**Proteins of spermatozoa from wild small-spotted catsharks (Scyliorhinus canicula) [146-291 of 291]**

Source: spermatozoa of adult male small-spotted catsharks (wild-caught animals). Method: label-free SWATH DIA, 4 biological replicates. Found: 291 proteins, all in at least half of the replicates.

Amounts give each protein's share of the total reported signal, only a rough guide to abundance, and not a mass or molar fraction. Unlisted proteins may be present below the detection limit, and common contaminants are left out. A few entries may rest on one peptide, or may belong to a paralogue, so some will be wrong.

scyTo_0016498 (Uncharacterized protein): 0.046%; scyTo_0020386 (S-adenosyl-L-homocysteine hydrolase NAD binding domain-containing protein): 0.046%; scyTo_0023993 (FABP domain-containing protein): 0.043%; scyTo_0013974 (Pyr_redox_dim domain-containing protein): 0.042%; scyTo_0002768 (Dynein heavy chain coiled coil stalk domain-containing protein): 0.042%; scyTo_0003090 (Cytochrome b-c1 complex subunit Rieske, mitochondrial): 0.041%; scyTo_0024403 (Tubulin alpha chain): 0.04%; scyTo_0002415 (Armadillo repeat-containing protein 4): 0.039%; scyTo_0002716 (Semaphorin-1A): 0.039%; scyTo_0006276 (Uncharacterized protein): 0.039%; scyTo_0014408 (TPPII domain-containing protein): 0.038%; scyTo_0020819 (Leucine-rich repeat-containing protein 23): 0.038%.
scyTo_0001161 (protein disulfide-isomerase): 0.038%; scyTo_0021072 (HATPase_c domain-containing protein): 0.037%; scyTo_0015102 (Sulfhydryl oxidase): 0.037%; scyTo_0022703 (Arginase): 0.037%; scyTo_0010452 (Mucin-like protein): 0.036%; scyTo_0016015 (3-ketoacyl-CoA thiolase, mitochondrial): 0.036%; scyTo_0011760 (Axonemal dynein light intermediate polypeptide 1): 0.036%; scyTo_0020627 (Solute carrier family 25 member 3): 0.036%; scyTo_0007290 (protein disulfide-isomerase): 0.035%; scyTo_0019187 (Uncharacterized protein): 0.035%; scyTo_0006844 (Paraoxonase): 0.035%; scyTo_0008230 (Carrier domain-containing protein): 0.034%.
scyTo_0020340 (Protein-L-isoaspartate O-methyltransferase): 0.034%; scyTo_0000388 (Amidohydro-rel domain-containing protein): 0.034%; scyTo_0005562 (DEP domain-containing protein): 0.034%; scyTo_0019616 (Formyl_trans_N domain-containing protein): 0.033%; scyTo_0002803 (Sperm-associated antigen 6): 0.031%; scyTo_0006812 (PLD phosphodiesterase domain-containing protein): 0.031%; scyTo_0010336 (60 kDa heat shock protein, mitochondrial): 0.031%; scyTo_0017518 (Peptidase_M1 domain-containing protein): 0.03%; scyTo_0005762 (Dickkopf_N domain-containing protein): 0.03%; scyTo_0010132 (Transitional endoplasmic reticulum ATPase): 0.03%; scyTo_0009783 (Reticulon): 0.029%; scyTo_0014021 (Tektin): 0.028%.
scyTo_0004389 (Triokinase/FMN cyclase): 0.027%; scyTo_0022600 (YjeF N-terminal domain-containing protein): 0.027%; scyTo_0011709 (14_3_3 domain-containing protein): 0.027%; scyTo_0005085 (Ig-like domain-containing protein): 0.027%; scyTo_0015694 (Protein disulfide-isomerase): 0.026%; scyTo_0014862 (Calponin-homology (CH) domain-containing protein): 0.026%; scyTo_0001203 (Transaldolase): 0.026%; scyTo_0019999 (Alpha-galactosidase): 0.026%; scyTo_0009208 (Uncharacterized protein): 0.024%; scyTo_0009415 (Thiolase_N domain-containing protein): 0.024%; scyTo_0001386 (ACB domain-containing protein): 0.024%; scyTo_0011045 (Pyruvate dehydrogenase E1 component subunit alpha): 0.023%.
scyTo_0026371 (Uncharacterized protein): 0.023%; scyTo_0012056 (t-SNARE coiled-coil homology domain-containing protein): 0.022%; scyTo_0020022 (Maestro heat-like repeat-containing protein family member 1): 0.022%; scyTo_0020450 (Ig-like domain-containing protein): 0.022%; scyTo_0005847 (Outer dynein arm-docking complex subunit 4): 0.022%; scyTo_0014160 (TPR_REGION domain-containing protein): 0.022%; scyTo_0003196 (Phosphoglycerate kinase): 0.021%; scyTo_0018525 (PHB domain-containing protein): 0.02%; scyTo_0012118 (CN hydrolase domain-containing protein): 0.02%; scyTo_0019276 (Uncharacterized protein): 0.02%; scyTo_0011071 (Renin receptor): 0.02%; scyTo_0014795 (DHC_N2 domain-containing protein): 0.02%.
scyTo_0003964 (45 kDa calcium-binding protein): 0.02%; scyTo_0010006 (26S proteasome non-ATPase regulatory subunit 2): 0.019%; scyTo_0009381 (Erlin-1): 0.019%; scyTo_0021839 (Gal_mutarotas_2 domain-containing protein): 0.019%; scyTo_0010993 (Ferroptosis suppressor protein 1): 0.018%; scyTo_0003171 (FABP domain-containing protein): 0.018%; scyTo_0011871 (Nucleoside diphosphate kinase): 0.018%; scyTo_0010591 (Complex1_30kDa domain-containing protein): 0.018%; scyTo_0018806 (Aminomethyltransferase): 0.017%; scyTo_0006702 (Myristoylated alanine-rich C-kinase substrate): 0.017%; scyTo_0012741 (Synaptogyrin): 0.017%; scyTo_0011577 (Alpha-mann_mid domain-containing protein): 0.017%.
scyTo_0010720 (acetyl-CoA C-acetyltransferase): 0.016%; scyTo_0004056 (Choline dehydrogenase): 0.016%; scyTo_0005492 (Malic enzyme): 0.016%; scyTo_0002741 (Tektin): 0.016%; scyTo_0005903 (Long-chain-fatty-acid--CoA ligase): 0.016%; scyTo_0009215 (Calmegin): 0.016%; scyTo_0023078 (Glycoside hydrolase family 31 N-terminal domain-containing protein): 0.015%; scyTo_0014104 (Radial spoke head protein 9 homolog): 0.015%; scyTo_0010570 (Aspartate aminotransferase): 0.015%; scyTo_0004562 (TRANSKETOLASE_1 domain-containing protein): 0.015%; scyTo_0004280 (Glycerol-3-phosphate dehydrogenase): 0.014%; scyTo_0000684 (Peptidase_S9 domain-containing protein): 0.014%.
scyTo_0022503 (Aminotran_1_2 domain-containing protein): 0.014%; scyTo_0012465 (Ubiquitin carboxyl-terminal hydrolase): 0.014%; scyTo_0012712 (Arginase): 0.014%; scyTo_0004009 (Tr-type G domain-containing protein): 0.014%; scyTo_0002154 (Fibrinogen C-terminal domain-containing protein): 0.014%; scyTo_0007798 (Cytochrome b5 heme-binding domain-containing protein): 0.014%; scyTo_0008328 (S-formylglutathione hydrolase): 0.013%; scyTo_0023016 (Tubulin alpha chain): 0.013%; cnpy1 (Cnpy1): 0.013%; scyTo_0009632 (Malic enzyme): 0.013%; scyTo_0008791 (Peroxiredoxin): 0.013%; scyTo_0002853 (Proteasome subunit alpha type): 0.013%.
scyTo_0026608 (Uncharacterized protein): 0.012%; scyTo_0025575 (phosphoglycerate mutase (2,3-diphosphoglycerate-dependent)): 0.012%; scyTo_0005144 (Heat shock 70 kDa protein 4): 0.012%; scyTo_0000035 (Basigin): 0.012%; scyTo_0014740 (pyruvate kinase): 0.012%; scyTo_0023059 (Peroxiredoxin): 0.012%; scyTo_0018976 (PI31_Prot_N domain-containing protein): 0.012%; Q801L8 (Guanine nucleotide-binding protein): 0.011%; scyTo_0005447 (LCCL domain-containing protein): 0.011%; scyTo_0002123 (Rieske domain-containing protein): 0.011%; Sparc (Sparc): 0.01%; scyTo_0004357 (Ufm1-specific protease 2): 0.01%.
scyTo_0008167 (UTP--glucose-1-phosphate uridylyltransferase): 0.0099%; Q6EE43 (Ribosomal protein large P0): 0.0098%; scyTo_0003808 (T-complex protein 1 subunit beta): 0.0095%; scyTo_0018473 (Uncharacterized protein): 0.0094%; scyTo_0004888 (6-phosphogluconate dehydrogenase, decarboxylating): 0.0092%; scyTo_0022774 (Branched-chain-amino-acid aminotransferase): 0.0092%; scyTo_0018249 (ZP domain-containing protein): 0.0092%; scyTo_0014589 (Reelin domain-containing protein): 0.0092%; scyTo_0018904 (CN hydrolase domain-containing protein): 0.009%; scyTo_0008183 (Peptidase S1 domain-containing protein): 0.0088%; Q6EE46 (Chaperonin-containing subunit 8 theta): 0.0082%; scyTo_0013198 (Tubulin alpha chain-like 3): 0.0075%.
scyTo_0002802 (Probable glycerol kinase): 0.0075%; scyTo_0013587 (Gp_dh_N domain-containing protein): 0.0074%; scyTo_0017084 (Cadherin-1): 0.007%; scyTo_0005184 (Peptidase S1 domain-containing protein): 0.007%; scyTo_0000297 (Cilia- and flagella-associated protein 58 central coiled coil domain-containing protein): 0.0064%; Q6EE47 (Calreticulin): 0.0064%; COII (Cytochrome c oxidase subunit 2): 0.0063%; scyTo_0019170 (Uncharacterized protein): 0.0061%; scyTo_0010101 (Carn_acyltransf domain-containing protein): 0.006%; SUCLG1 (Succinate--CoA ligase): 0.0057%; scyTo_0004954 (Uncharacterized protein): 0.0057%; scyTo_0012617 (MSP domain-containing protein): 0.0054%.
scyTo_0006116 (EF-hand domain-containing protein): 0.0053%; scyTo_0012063 (Dolichyl-diphosphooligosaccharide--protein glycosyltransferase subunit 1): 0.0052%; scyTo_0004737 (Short chain dehydrogenase/reductase family 16C member 5): 0.0051%; scyTo_0005802 (DUF2452 domain-containing protein): 0.0048%; scyTo_0016492 (Uncharacterized protein): 0.0042%; scyTo_0004540 (Insulin-like growth factor-binding protein 3): 0.0042%; scyTo_0002925 (2,4-dienoyl-CoA reductase [(3E)-enoyl-CoA-producing], mitochondrial): 0.004%; scyTo_0004782 (NIPSNAP domain-containing protein): 0.004%; scyTo_0001637 (Sodium/potassium-transporting ATPase subunit beta): 0.0034%; scyTo_0021189 (Saposin B-type domain-containing protein): 0.0032%; scyTo_0017576 (Methyltransferase small domain-containing protein): 0.0019%; scyTo_0002777 (NADH dehydrogenase [ubiquinone] flavoprotein 2, mitochondrial): 0.0016%.
scyTo_0003134 (NIPSNAP domain-containing protein): 0.0013%; scyTo_0016334 (TNFR-Cys domain-containing protein): 0.00014%.